**Proteins of purified heart mitochondria from 2-week-old control mice (Mus musculus) [1-258 of 1290]**

Mitochondria were isolated from the hearts of 2-week-old mice by differential centrifugation and then purified on a Percoll density gradient before label-free mass spectrometry. The animals carry a floxed Lrpprc allele but no Cre recombinase, so they serve as controls in a study of mitochondrial gene expression defects.

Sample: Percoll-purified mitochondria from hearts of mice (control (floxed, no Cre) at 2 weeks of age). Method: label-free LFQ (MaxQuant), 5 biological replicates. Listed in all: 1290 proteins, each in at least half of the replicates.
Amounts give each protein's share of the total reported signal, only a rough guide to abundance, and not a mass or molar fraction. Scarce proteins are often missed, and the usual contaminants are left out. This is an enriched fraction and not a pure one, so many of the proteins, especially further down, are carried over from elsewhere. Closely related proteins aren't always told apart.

rank	gene	accession	protein	abundance (%)	usual location
1	Atp5f1a	Q03265	ATP synthase F(1) complex subunit alpha, mitochondrial	3.5	mitochondrion and cell membrane
2	Atp5f1b	P56480	ATP synthase F(1) complex catalytic subunit beta, mitochondrial	3.3	mitochondrion
3	Slc25a4	P48962	ADP/ATP translocase 1	3.1	mitochondrion and membrane
4	Aco2	Q99KI0	Aconitate hydratase, mitochondrial	2.7	mitochondrion
5	Hadha	Q8BMS1	Trifunctional enzyme subunit alpha, mitochondrial	2.5	mitochondrion
6	Mdh2	P08249	Malate dehydrogenase, mitochondrial	2.1	mitochondrion
7	Idh2	P54071	Isocitrate dehydrogenase [NADP], mitochondrial	2	mitochondrion
8	Hadhb	Q99JY0	Trifunctional enzyme subunit beta, mitochondrial	1.9	mitochondrion and endoplasmic reticulum
9	Got2	P05202	Aspartate aminotransferase, mitochondrial	1.8	mitochondrion and cell membrane
10	Acaa2	Q8BWT1	3-ketoacyl-CoA thiolase, mitochondrial	1.7	mitochondrion
11	Ogdh	Q60597	2-oxoglutarate dehydrogenase complex component E1	1.6	mitochondrion and nucleus
12	Acadl	P51174	Long-chain specific acyl-CoA dehydrogenase, mitochondrial	1.6	mitochondrion
13	Acadvl	P50544	Very long-chain specific acyl-CoA dehydrogenase, mitochondrial	1.4	mitochondrion
14	Uqcrc2	Q9DB77	Cytochrome b-c1 complex subunit 2, mitochondrial	1.4	mitochondrion
15	Cs	Q9CZU6	Citrate synthase, mitochondrial	1.3	mitochondrion
16	Sdha	Q8K2B3	Succinate dehydrogenase [ubiquinone] flavoprotein subunit, mitochondrial	1.3	mitochondrion
17	Nnt	Q61941	NAD(P) transhydrogenase, mitochondrial	1.3	mitochondrion
18	Hspd1	P63038	60 kDa heat shock protein, mitochondrial	1.1	mitochondrion
19	Uqcrc1	Q9CZ13	Cytochrome b-c1 complex subunit 1, mitochondrial	1.1	mitochondrion
20	Atp5po	Q9DB20	ATP synthase peripheral stalk subunit OSCP, mitochondrial	1.1	mitochondrion
21	Etfa	Q99LC5	Electron transfer flavoprotein subunit alpha, mitochondrial	1	mitochondrion
22	Acadm	P45952	Medium-chain specific acyl-CoA dehydrogenase, mitochondrial	1	mitochondrion
23	Ndufs1	Q91VD9	NADH-ubiquinone oxidoreductase 75 kDa subunit, mitochondrial	0.93	mitochondrion
24	Hspa9	P38647	Stress-70 protein, mitochondrial	0.93	mitochondrion and nucleus
25	Fh	P97807	Fumarate hydratase, mitochondrial	0.92	mitochondrion and cytoplasm
26	Dld	O08749	Dihydrolipoyl dehydrogenase, mitochondrial	0.85	mitochondrion and nucleus
27	Acat1	Q8QZT1	Acetyl-CoA acetyltransferase, mitochondrial	0.83	mitochondrion
28	Etfdh	Q921G7	Electron transfer flavoprotein-ubiquinone oxidoreductase, mitochondrial	0.81	mitochondrion
29	Atp5pd	Q9DCX2	ATP synthase peripheral stalk subunit d, mitochondrial	0.81	mitochondrion
30	Ckmt2	Q6P8J7	Creatine kinase S-type, mitochondrial	0.81	mitochondrion
31	Pdha1	P35486	Pyruvate dehydrogenase E1 component subunit alpha, somatic form, mitochondrial	0.81	mitochondrion
32	Immt	Q8CAQ8	MICOS complex subunit Mic60	0.81	mitochondrion
33	Idh3a	Q9D6R2	Isocitrate dehydrogenase [NAD] subunit alpha, mitochondrial	0.78	mitochondrion
34	Etfb	Q9DCW4	Electron transfer flavoprotein subunit beta	0.72	mitochondrion
35	Slc25a3	G5E902	Solute carrier family 25 member 3	0.72	
36	Atp5f1c	Q91VR2	ATP synthase F(1) complex subunit gamma, mitochondrial	0.72	mitochondrion
37	Sucla2	Q9Z2I9	Succinate--CoA ligase [ADP-forming] subunit beta, mitochondrial	0.71	mitochondrion
38	Atp5pb	Q9CQQ7	ATP synthase peripheral stalk subunit b, mitochondrial	0.7	mitochondrion
39	Uqcrfs1	Q9CR68	Cytochrome b-c1 complex subunit Rieske, mitochondrial	0.7	mitochondrion
40	Hadh	Q61425	Hydroxyacyl-coenzyme A dehydrogenase, mitochondrial	0.66	mitochondrion and nucleus
41	Ndufv1	Q91YT0	NADH dehydrogenase [ubiquinone] flavoprotein 1, mitochondrial	0.66	mitochondrion
42	Cox6b1	P56391	Cytochrome c oxidase subunit 6B1	0.63	mitochondrion
43	Cox5a	P12787	Cytochrome c oxidase subunit 5A, mitochondrial	0.61	mitochondrion
44	Suclg1	Q9WUM5	Succinate--CoA ligase [ADP/GDP-forming] subunit alpha, mitochondrial	0.6	mitochondrion
45	Vdac1	Q60932	Non-selective voltage-gated ion channel VDAC1	0.59	mitochondrion and cell membrane
46	Pdhb	Q9D051	Pyruvate dehydrogenase E1 component subunit beta, mitochondrial	0.59	mitochondrion
47	Mtco2	P00405	Cytochrome c oxidase subunit 2	0.58	mitochondrion
48	Cox5b	P19536	Cytochrome c oxidase subunit 5B, mitochondrial	0.57	mitochondrion
49	Cox4i1	P19783	Cytochrome c oxidase subunit 4 isoform 1, mitochondrial	0.57	mitochondrion
50	Dlat	Q8BMF4	Dihydrolipoyllysine-residue acetyltransferase component of pyruvate dehydrogenase complex, mitochondrial	0.56	mitochondrion
51	Tufm	Q8BFR5	Elongation factor Tu, mitochondrial	0.56	mitochondrion
52	Cox6c	Q9CPQ1	Cytochrome c oxidase subunit 6C	0.55	mitochondrion
53	Sdhb	Q9CQA3	Succinate dehydrogenase [ubiquinone] iron-sulfur subunit, mitochondrial	0.54	mitochondrion
54	Ech1	O35459	Delta(3,5)-Delta(2,4)-dienoyl-CoA isomerase, mitochondrial	0.52	mitochondrion and peroxisome
55	Cyc1	Q9D0M3	Cytochrome c1, heme protein, mitochondrial	0.5	mitochondrion
56	Ndufa4	Q62425	Cytochrome c oxidase subunit NDUFA4	0.5	mitochondrion
57	Cpt1b	Q924X2	Carnitine O-palmitoyltransferase 1, muscle isoform	0.48	mitochondrion
58	Vdac2	Q60930	Non-selective voltage-gated ion channel VDAC2	0.46	mitochondrion and membrane
59	Dlst	Q9D2G2	Dihydrolipoyllysine-residue succinyltransferase component of 2-oxoglutarate dehydrogenase complex, mitochondrial	0.42	mitochondrion and nucleus
60	Acot2/Acot1	Q9QYR9	Acyl-coenzyme A thioesterase 2, mitochondrial	0.42	mitochondrion
61	Ndufs2	Q91WD5	NADH dehydrogenase [ubiquinone] iron-sulfur protein 2, mitochondrial	0.42	mitochondrion
62	Cpt2	P52825	Carnitine O-palmitoyltransferase 2, mitochondrial	0.41	mitochondrion
63	Slc25a5	P51881	ADP/ATP translocase 2	0.41	mitochondrion and membrane
64	Nipsnap2	O55126	Protein NipSnap homolog 2	0.39	mitochondrion and cytoplasm
65	Idh3b	Q91VA7	Isocitrate dehydrogenase [NAD] subunit, mitochondrial	0.39	
66	Uqcrb	Q9D855	Cytochrome b-c1 complex subunit 7	0.39	mitochondrion
67	Decr1	Q9CQ62	2,4-dienoyl-CoA reductase [(3E)-enoyl-CoA-producing], mitochondrial	0.38	mitochondrion
68	Acsl1	P41216	Long-chain-fatty-acid--CoA ligase 1	0.38	mitochondrion and peroxisome
69	Ndufa10	Q99LC3	NADH dehydrogenase [ubiquinone] 1 alpha subcomplex subunit 10, mitochondrial	0.38	mitochondrion
70	Oxct1	Q9D0K2	Succinyl-CoA:3-ketoacid coenzyme A transferase 1, mitochondrial	0.37	mitochondrion
71	Ndufa9	Q9DC69	NADH dehydrogenase [ubiquinone] 1 alpha subcomplex subunit 9, mitochondrial	0.36	mitochondrion
72	Gatd3	Q9D172	Glutamine amidotransferase-like class 1 domain-containing protein 3, mitochondrial	0.36	mitochondrion
73	Atp5me	Q06185	ATP synthase F(0) complex subunit e, mitochondrial	0.35	mitochondrion
74	Eci1	P42125	Enoyl-CoA delta isomerase 1, mitochondrial	0.34	mitochondrion
75	Acads	Q07417	Short-chain specific acyl-CoA dehydrogenase, mitochondrial	0.34	mitochondrion
76	Ndufa8	Q9DCJ5	NADH dehydrogenase [ubiquinone] 1 alpha subcomplex subunit 8	0.34	mitochondrion
77	Phb2	O35129	Prohibitin-2	0.33	mitochondrion and cytoplasm
78	Sod2	P09671	Superoxide dismutase [Mn], mitochondrial	0.32	mitochondrion
79	Idh3g	P70404	Isocitrate dehydrogenase [NAD] subunit gamma 1, mitochondrial	0.32	mitochondrion
80	Uqcrq	Q9CQ69	Cytochrome b-c1 complex subunit 8	0.32	mitochondrion
81	Phb1	P67778	Prohibitin 1	0.31	mitochondrion and nucleus
82	Crat	P47934	Carnitine O-acetyltransferase	0.31	endoplasmic reticulum and peroxisome
83	Echs1	Q8BH95	Enoyl-CoA hydratase, mitochondrial	0.31	mitochondrion
84	Atp5pf	P97450	ATP synthase peripheral stalk subunit F6, mitochondrial	0.31	mitochondrion
85	Lrpprc	Q6PB66	Leucine-rich PPR motif-containing protein, mitochondrial	0.3	mitochondrion and nucleus
86	Prdx3	P20108	Thioredoxin-dependent peroxide reductase, mitochondrial	0.3	mitochondrion and cytoplasm
87	Slc25a11	Q9CR62	Mitochondrial 2-oxoglutarate/malate carrier protein	0.3	mitochondrion
88	Atp5f1e	P56382	ATP synthase F(1) complex subunit epsilon, mitochondrial	0.29	mitochondrion
89	Hsdl2	Q2TPA8	Hydroxysteroid dehydrogenase-like protein 2	0.29	peroxisome and mitochondrion
90	Slc25a12	Q8BH59	Electrogenic aspartate/glutamate antiporter SLC25A12, mitochondrial	0.28	mitochondrion
91	Ndufa12	Q7TMF3	NADH dehydrogenase [ubiquinone] 1 alpha subcomplex subunit 12	0.28	mitochondrion
92	Cycs	P62897	Cytochrome c, somatic	0.27	mitochondrion
93	Slc25a13	Q9QXX4	Electrogenic aspartate/glutamate antiporter SLC25A13, mitochondrial	0.26	mitochondrion
94	Aifm1	Q9Z0X1	Apoptosis-inducing factor 1, mitochondrial	0.25	mitochondrion and cytoplasm
95	Ndufs7	Q9DC70	NADH dehydrogenase [ubiquinone] iron-sulfur protein 7, mitochondrial	0.25	mitochondrion
96	Hk1	P17710	Hexokinase-1	0.24	mitochondrion and cytoplasm
97	Ndufs3	Q9DCT2	NADH dehydrogenase [ubiquinone] iron-sulfur protein 3, mitochondrial	0.24	mitochondrion
98	Uqcrh	P99028	Cytochrome b-c1 complex subunit 6, mitochondrial	0.24	mitochondrion
99	Vwa8	Q8CC88	von Willebrand factor A domain-containing protein 8	0.22	mitochondrion
100	Actc1	P68033	Actin, alpha cardiac muscle 1	0.21	cytoplasm and cytoskeleton
101	Atp5mg	Q9CPQ8	ATP synthase F(0) complex subunit g, mitochondrial	0.21	mitochondrion
102	Hspe1	Q64433	10 kDa heat shock protein, mitochondrial	0.21	mitochondrion
103	Atp5mf	P56135	ATP synthase F(0) complex subunit f, mitochondrial	0.2	mitochondrion
104	Ndufs6	P52503	NADH dehydrogenase [ubiquinone] iron-sulfur protein 6, mitochondrial	0.2	mitochondrion
105	Cox6a2	P43023	Cytochrome c oxidase subunit 6A2, mitochondrial	0.2	mitochondrion
106	Ndufs8	Q8K3J1	NADH dehydrogenase [ubiquinone] iron-sulfur protein 8, mitochondrial	0.2	mitochondrion
107	Ndufa7	Q9Z1P6	NADH dehydrogenase [ubiquinone] 1 alpha subcomplex subunit 7	0.19	mitochondrion
108	Ndufa6	Q9CQZ5	NADH dehydrogenase [ubiquinone] 1 alpha subcomplex subunit 6	0.19	mitochondrion
109	Samm50	Q8BGH2	Sorting and assembly machinery component 50 homolog	0.18	mitochondrion and cytoplasm
110	Ndufb10	Q9DCS9	NADH dehydrogenase [ubiquinone] 1 beta subcomplex subunit 10	0.18	mitochondrion
111	Ndufb9	Q9CQJ8	NADH dehydrogenase [ubiquinone] 1 beta subcomplex subunit 9	0.18	mitochondrion
112	Acot13	Q9CQR4	Acyl-coenzyme A thioesterase 13	0.18	cytoplasm and cytosol
113	Aldh1b1	Q9CZS1	Aldehyde dehydrogenase X, mitochondrial	0.18	mitochondrion
114	Ppif	Q99KR7	Peptidyl-prolyl cis-trans isomerase F, mitochondrial	0.18	mitochondrion
115	Atp2a2	O55143	Sarcoplasmic/endoplasmic reticulum calcium ATPase 2	0.18	endoplasmic reticulum and sarcoplasmic reticulum membrane
116	Ndufc2	Q9CQ54	NADH dehydrogenase [ubiquinone] 1 subunit C2	0.18	mitochondrion
117	Hsd17b10	O08756	3-hydroxyacyl-CoA dehydrogenase type-2	0.17	mitochondrion
118	Ndufv2	Q9D6J6	NADH dehydrogenase [ubiquinone] flavoprotein 2, mitochondrial	0.17	mitochondrion
119	Ndufb4	Q9CQC7	NADH dehydrogenase [ubiquinone] 1 beta subcomplex subunit 4	0.17	mitochondrion
120	Atp5f1d	Q9D3D9	ATP synthase F(1) complex subunit delta, mitochondrial	0.16	mitochondrion
121	Ndufa5	Q9CPP6	NADH dehydrogenase [ubiquinone] 1 alpha subcomplex subunit 5	0.16	mitochondrion
122	Ndufs5	Q99LY9	NADH dehydrogenase [ubiquinone] iron-sulfur protein 5	0.16	mitochondrion
123	Cox6a1	P43024	Cytochrome c oxidase subunit 6A1, mitochondrial	0.16	mitochondrion
124	Vdac3	Q60931	Non-selective voltage-gated ion channel VDAC3	0.15	mitochondrion and membrane
125	Prdx5	P99029	Peroxiredoxin-5, mitochondrial	0.15	mitochondrion and cytoplasm
126	Acss1	Q99NB1	Acetyl-coenzyme A synthetase 2-like, mitochondrial	0.15	mitochondrion
127	Chchd3	Q9CRB9	MICOS complex subunit Mic19	0.15	mitochondrion and cytoplasm
128	Ndufs4	Q9CXZ1	NADH dehydrogenase [ubiquinone] iron-sulfur protein 4, mitochondrial	0.15	mitochondrion
129	Slc25a20	Q9Z2Z6	Mitochondrial carnitine/acylcarnitine carrier protein	0.15	mitochondrion
130	Coq9	Q8K1Z0	Ubiquinone biosynthesis protein COQ9, mitochondrial	0.15	mitochondrion
131	Lonp1	Q8CGK3	Lon protease homolog, mitochondrial	0.15	mitochondrion
132	Ndufa13	Q9ERS2	NADH dehydrogenase [ubiquinone] 1 alpha subcomplex subunit 13	0.15	mitochondrion and nucleus
133	Trap1	Q9CQN1	Heat shock protein 75 kDa, mitochondrial	0.15	mitochondrion
134	Ivd	Q9JHI5	Isovaleryl-CoA dehydrogenase, mitochondrial	0.15	mitochondrion
135	Ndufa2	Q9CQ75	NADH dehydrogenase [ubiquinone] 1 alpha subcomplex subunit 2	0.14	mitochondrion
136	Hibch	Q8QZS1	3-hydroxyisobutyryl-CoA hydrolase, mitochondrial	0.13	mitochondrion
137	Mtatp8	P03930	ATP synthase F(0) complex subunit 8	0.13	mitochondrion
138	Afg3l2	Q8JZQ2	Mitochondrial inner membrane m-AAA protease component AFG3L2	0.13	mitochondrion
139	Glud1	P26443	Glutamate dehydrogenase 1, mitochondrial	0.13	mitochondrion and endoplasmic reticulum
140	Pdhx	Q8BKZ9	Pyruvate dehydrogenase protein X component, mitochondrial	0.12	mitochondrion
141	Coq8a	Q60936	Atypical kinase COQ8A, mitochondrial	0.12	mitochondrion
142	Ndufb5	Q9CQH3	NADH dehydrogenase [ubiquinone] 1 beta subcomplex subunit 5, mitochondrial	0.12	mitochondrion
143	Fam162a	Q9D6U8	Protein FAM162A	0.12	mitochondrion
144	Ndufb3	Q9CQZ6	NADH dehydrogenase [ubiquinone] 1 beta subcomplex subunit 3	0.12	mitochondrion
145	Uqcr10	Q8R1I1	Cytochrome b-c1 complex subunit 9	0.12	mitochondrion
146	Opa1	P58281	Dynamin-like GTPase OPA1, mitochondrial	0.12	mitochondrion
147	Cox7a2	P48771	Cytochrome c oxidase subunit 7A2, mitochondrial	0.12	mitochondrion
148	Ndufv3	Q3U422	NADH:ubiquinone oxidoreductase core subunit V3	0.11	
149	Cisd1	Q91WS0	CDGSH iron-sulfur domain-containing protein 1	0.11	mitochondrion
150	Gapdh	P16858	Glyceraldehyde-3-phosphate dehydrogenase	0.11	cytoplasm and cytosol
151	Cox7a1	P56392	Cytochrome c oxidase subunit 7A1, mitochondrial	0.11	mitochondrion
152	Mpc2	Q9D023	Mitochondrial pyruvate carrier 2	0.11	mitochondrion
153	Aldh2	P47738	Aldehyde dehydrogenase, mitochondrial	0.1	mitochondrion
154	Aldh6a1	Q9EQ20	Methylmalonate-semialdehyde/malonate-semialdehyde dehydrogenase [acylating], mitochondrial	0.1	mitochondrion
155	Ndufb11	O09111	NADH dehydrogenase [ubiquinone] 1 beta subcomplex subunit 11, mitochondrial	0.096	mitochondrion
156	Apool	Q78IK4	MICOS complex subunit Mic27	0.095	mitochondrion
157	Dhrs4	Q99LB2	Dehydrogenase/reductase SDR family member 4	0.095	peroxisome
158	Cox7c	P17665	Cytochrome c oxidase subunit 7C, mitochondrial	0.095	mitochondrion
159	Iars2	Q8BIJ6	Isoleucine--tRNA ligase, mitochondrial	0.094	mitochondrion
160	Acad9	Q8JZN5	Complex I assembly factor ACAD9, mitochondrial	0.093	mitochondrion
161	Grpel1	Q99LP6	GrpE protein homolog 1, mitochondrial	0.091	mitochondrion
162	Pmpca	Q9DC61	Mitochondrial-processing peptidase subunit alpha	0.091	mitochondrion
163	Atp5if1	O35143	ATPase inhibitor, mitochondrial	0.09	mitochondrion
164	Mrpl12	Q9DB15	Large ribosomal subunit protein bL12m	0.089	mitochondrion
165	Aldoa	P05064	Fructose-bisphosphate aldolase A	0.089	cytoplasm and myofibril
166	Ndufb8	Q9D6J5	NADH dehydrogenase [ubiquinone] 1 beta subcomplex subunit 8, mitochondrial	0.088	mitochondrion
167	Mpc1	P63030	Mitochondrial pyruvate carrier 1	0.087	mitochondrion
168	Letm1	Q9Z2I0	Mitochondrial proton/calcium exchanger protein	0.086	mitochondrion
169	Ndufa11	Q9D8B4	NADH dehydrogenase [ubiquinone] 1 alpha subcomplex subunit 11	0.086	mitochondrion
170	Pcca	Q91ZA3	Propionyl-CoA carboxylase alpha chain, mitochondrial	0.085	mitochondrion
171	Kgd4	Q9CQX8	Alpha-ketoglutarate dehydrogenase component 4	0.085	mitochondrion
172	Hmgcs2	P54869	Hydroxymethylglutaryl-CoA synthase, mitochondrial	0.085	mitochondrion
173	Hibadh	Q99L13	3-hydroxyisobutyrate dehydrogenase, mitochondrial	0.084	mitochondrion
174	C1qbp	O35658	Complement component 1 Q subcomponent-binding protein, mitochondrial	0.083	mitochondrion and nucleus
175	Coq6	Q8R1S0	Ubiquinone biosynthesis monooxygenase COQ6, mitochondrial	0.081	mitochondrion and Golgi
176	Timm44	O35857	Mitochondrial import inner membrane translocase subunit TIM44	0.079	mitochondrion
177	Pdk4	O70571	[Pyruvate dehydrogenase (acetyl-transferring)] kinase isozyme 4, mitochondrial	0.078	mitochondrion
178	Suclg2	Q9Z2I8	Succinate--CoA ligase [GDP-forming] subunit beta, mitochondrial	0.078	mitochondrion
179	Gfm1	Q8K0D5	Elongation factor G, mitochondrial	0.078	mitochondrion
180	Sdhc	Q9CZB0	Succinate dehydrogenase cytochrome b560 subunit, mitochondrial	0.076	mitochondrion
181	Atad3a	Q925I1	ATPase family AAA domain-containing protein 3A	0.072	mitochondrion
182	Pdk2	Q9JK42	[Pyruvate dehydrogenase (acetyl-transferring)] kinase isozyme 2, mitochondrial	0.071	mitochondrion
183	Eci2	Q9WUR2	Enoyl-CoA delta isomerase 2	0.07	mitochondrion and peroxisome
184	Ndufb6	Q3UIU2	NADH dehydrogenase [ubiquinone] 1 beta subcomplex subunit 6	0.069	mitochondrion
185	Atp5mk	Q78IK2	ATP synthase F(0) complex subunit k, mitochondrial	0.069	mitochondrion
186	Bcat2	O35855	Branched-chain-amino-acid aminotransferase, mitochondrial	0.068	mitochondrion
187	Myl3	P09542	Myosin light chain 3	0.067	
188	Shmt2	Q9CZN7	Serine hydroxymethyltransferase, mitochondrial	0.067	mitochondrion and cytoplasm
189	Hint2	Q9D0S9	Adenosine 5'-monophosphoramidase HINT2	0.067	mitochondrion
190	Ndufab1	Q9CR21	Acyl carrier protein, mitochondrial	0.066	mitochondrion
191	Apoo	Q9DCZ4	MICOS complex subunit Mic26	0.066	mitochondrion and endoplasmic reticulum
192	Ppa2	Q91VM9	Inorganic pyrophosphatase 2, mitochondrial	0.066	mitochondrion
193	Clybl	Q8R4N0	Citramalyl-CoA lyase, mitochondrial	0.066	mitochondrion
194	Cox17	P56394	Cytochrome c oxidase copper chaperone	0.066	mitochondrion and cytoplasm
195	Oat	P29758	Ornithine aminotransferase, mitochondrial	0.065	mitochondrion
196	Pitrm1	Q8K411	Presequence protease, mitochondrial	0.064	mitochondrion
197	Opa3	Q505D7	Optic atrophy 3 protein homolog	0.064	mitochondrion
198	Aldh5a1	Q8BWF0	Succinate-semialdehyde dehydrogenase, mitochondrial	0.061	mitochondrion
199	Mccc1	Q99MR8	Methylcrotonoyl-CoA carboxylase subunit alpha, mitochondrial	0.061	mitochondrion
200	Rrbp1	Q99PL5	Ribosome-binding protein 1	0.059	endoplasmic reticulum
201	H2bc4/H2bc9/H2bc18/…	Q6ZWY9	Histone H2B type 1-C/E/G	0.059	nucleus and chromosome
202	Hspa8	P63017	Heat shock cognate 71 kDa protein	0.058	cytoplasm and melanosome
203	Ndufb7	Q9CR61	NADH dehydrogenase [ubiquinone] 1 beta subcomplex subunit 7	0.057	mitochondrion
204	Acsf2	Q8VCW8	Medium-chain acyl-CoA ligase ACSF2, mitochondrial	0.057	mitochondrion
205	Slirp	Q9D8T7	SRA stem-loop-interacting RNA-binding protein, mitochondrial	0.056	mitochondrion and nucleus
206	Macrod1	Q922B1	ADP-ribose glycohydrolase MACROD1	0.056	nucleus
207	Ak3	Q9WTP7	GTP:AMP phosphotransferase AK3, mitochondrial	0.056	mitochondrion
208	Pccb	Q99MN9	Propionyl-CoA carboxylase beta chain, mitochondrial	0.054	mitochondrion
209	Eef1a2	P62631	Elongation factor 1-alpha 2	0.053	endoplasmic reticulum
210	Aldh4a1	Q8CHT0	Delta-1-pyrroline-5-carboxylate dehydrogenase, mitochondrial	0.053	mitochondrion
211	Coq10a	E9Q3H6	Coenzyme Q-binding protein COQ10 homolog B, mitochondrial	0.053	
212	Mtch2	Q791V5	Mitochondrial carrier homolog 2	0.053	mitochondrion
213	Myl2	P51667	Myosin regulatory light chain 2, ventricular/cardiac muscle isoform	0.052	cytoplasm and myofibril
214	Micos13	Q8R404	MICOS complex subunit MIC13	0.051	mitochondrion
215	Lap3	Q9CPY7	Cytosol aminopeptidase	0.051	cytoplasm
216	Gfm2	Q8R2Q4	Ribosome-releasing factor 2, mitochondrial	0.051	mitochondrion
217	Ak2	Q9WTP6	Adenylate kinase 2, mitochondrial	0.05	mitochondrion
218	Serpinh1	P19324	Serpin H1	0.05	endoplasmic reticulum
219	Dbt	P53395	Lipoamide acyltransferase component of branched-chain alpha-keto acid dehydrogenase complex, mitochondrial	0.049	mitochondrion
220	Mtx2	O88441	Metaxin-2	0.049	mitochondrion
221	Me3	Q8BMF3	NADP-dependent malic enzyme, mitochondrial	0.048	mitochondrion
222	Mmut	P16332	Methylmalonyl-CoA mutase, mitochondrial	0.048	mitochondrion and cytoplasm
223	Coq3	Q8BMS4	Ubiquinone biosynthesis O-methyltransferase, mitochondrial	0.048	mitochondrion
224	Mccc2	Q3ULD5	Methylcrotonoyl-CoA carboxylase beta chain, mitochondrial	0.048	mitochondrion
225	Ociad1	Q9CRD0	OCIA domain-containing protein 1	0.047	endosome
226	Tuba1b	P05213	Tubulin alpha-1B chain	0.047	cytoplasm and cytoskeleton
227	Mrps22	Q9CXW2	Small ribosomal subunit protein mS22	0.044	mitochondrion
228	Ptges2	Q8BWM0	Prostaglandin E synthase 2	0.044	Golgi and nucleus
229	Ckap4	Q8BMK4	Cytoskeleton-associated protein 4	0.043	endoplasmic reticulum and cell membrane
230	Mb	P04247	Myoglobin	0.043	cytoplasm and sarcoplasm
231	Hk2	O08528	Hexokinase-2	0.043	mitochondrion and cytoplasm
232	Hbb-bs	A8DUK4	Beta-globin	0.042	
233	Taco1	Q8K0Z7	Translational activator of cytochrome c oxidase 1	0.042	mitochondrion
234	Fabp3	P11404	Fatty acid-binding protein, heart	0.042	cytoplasm
235	Pmpcb	Q9CXT8	Mitochondrial-processing peptidase subunit beta	0.041	mitochondrion
236	Rtn4ip1	Q924D0	NAD(P)H oxidoreductase RTN4IP1, mitochondrial	0.041	mitochondrion
237	Tsfm	Q9CZR8	Elongation factor Ts, mitochondrial	0.041	mitochondrion
238	Acad8	Q9D7B6	Isobutyryl-CoA dehydrogenase, mitochondrial	0.041	mitochondrion
239	Coq7	P97478	NADPH-dependent 3-demethoxyubiquinone 3-hydroxylase, mitochondrial	0.04	mitochondrion
240	Hmgcl	P38060	Hydroxymethylglutaryl-CoA lyase, mitochondrial	0.04	mitochondrion and peroxisome
241	Alb	P07724	Albumin	0.04	secreted
242	Ndufa3	Q9CQ91	NADH dehydrogenase [ubiquinone] 1 alpha subcomplex subunit 3	0.04	mitochondrion
243	Mtnd5	P03921	NADH-ubiquinone oxidoreductase chain 5	0.04	mitochondrion
244	Cpt1a	P97742	Carnitine O-palmitoyltransferase 1, liver isoform	0.039	mitochondrion
245	Ttn	A2ASS6	Titin	0.039	cytoplasm and nucleus
246	Mrpl37	Q921S7	Large ribosomal subunit protein mL37	0.038	mitochondrion
247	Bphl	Q8R164	Serine hydrolase BPHL	0.037	mitochondrion
248	Tomm40	Q9QYA2	Mitochondrial import receptor subunit TOM40 homolog	0.037	mitochondrion
249	Ptgr3	Q8BGC4	Prostaglandin reductase-3	0.037	peroxisome
250	Ahnak	E9Q616	AHNAK nucleoprotein	0.037	
251	Akr1b10	G5E895	aldose reductase	0.037	
252	Tomm70	Q9CZW5	Mitochondrial import receptor subunit TOM70	0.037	mitochondrion
253	Atp5mj	P56379	ATP synthase F(0) complex subunit j, mitochondrial	0.036	mitochondrion
254	Mlycd	Q99J39	Malonyl-CoA decarboxylase, mitochondrial	0.036	cytoplasm and mitochondrion
255	H4c1	P62806	Histone H4	0.036	nucleus and chromosome
256	Aldh1l2	Q8K009	Mitochondrial 10-formyltetrahydrofolate dehydrogenase	0.035	mitochondrion
257	Acad12	D3Z7X0	Acyl-Coenzyme A dehydrogenase family, member 12	0.034	
258	Nfs1	Q9Z1J3	Cysteine desulfurase	0.034	mitochondrion

ATP synthase subunits, the ADP/ATP translocase and enzymes of the citric acid cycle and fatty acid beta-oxidation lead the list, which fits heart mitochondria that rely heavily on fat oxidation. The mitochondrial creatine kinase Ckmt2, a marker of striated-muscle mitochondria, also ranks among the more abundant proteins. Values are each protein's share of the total signal in the sample, not absolute amounts.